Saccharomyces cerevisiae Histone-binding protein MSI1 (MSI1)

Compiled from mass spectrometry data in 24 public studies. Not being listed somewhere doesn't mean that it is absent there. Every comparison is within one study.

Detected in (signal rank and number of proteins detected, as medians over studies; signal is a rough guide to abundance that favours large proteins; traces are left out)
• cultured cells — rank 2400 of 3900 (21 studies, middle half 2000 to 2600)

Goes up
• 10 h vs 0 h in sporulation medium — diploid SK1 budding yeast cells — 2.2-fold (n=3)

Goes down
• Zeocin vs untreated, in wild-type cells — chromatin fraction of alpha-factor G1-arrested Saccharomyces cerevisiae cells — 1.5-fold (n=3)
• ndt80 deletion vs wild type, both at 10 h in sporulation medium — diploid SK1 budding yeast cells — 1.8-fold (n=3)
• pho81 deletion vs wild type, both under phosphate starvation — Saccharomyces cerevisiae W303-derived yeast cells — 1.6-fold (n=3)
• oleate vs glucose as carbon source — whole cells of Saccharomyces cerevisiae strain BY4741 — 1.9-fold (n=4)

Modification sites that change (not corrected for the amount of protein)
• S13 phosphorylation (P13712): rapamycin for 1 h vs untreated, in npr1 deletion cells — Saccharomyces cerevisiae cells grown in synthetic dextrose complete medium — 2-fold higher (n=3)
• S13 phosphorylation (P13712): 8 days of starvation vs exponential growth, both untreated — Saccharomyces cerevisiae cells grown in SD medium — quantified only in day 8 untreated (n=3)